# S-(hydroxymethyl)glutathione dehydrogenase (Q5U043) in Homo sapiens

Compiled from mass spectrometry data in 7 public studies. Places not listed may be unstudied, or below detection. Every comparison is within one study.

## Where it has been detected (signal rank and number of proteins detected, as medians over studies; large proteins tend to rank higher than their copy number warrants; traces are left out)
- T2 cells; #350 of 4700 (1 study)
- coronary artery smooth muscle cells; #330 of 3600 (2 studies, 230 to 430)
- craniopharyngioma; #650 of 5300 (1 study)
- liver microtissues; #580 of 1300 (1 study)
- hTERT-BJ-5ta fibroblasts; #790 of 2300 (1 study)
- T24 cells; #1400 of 5700 (1 study)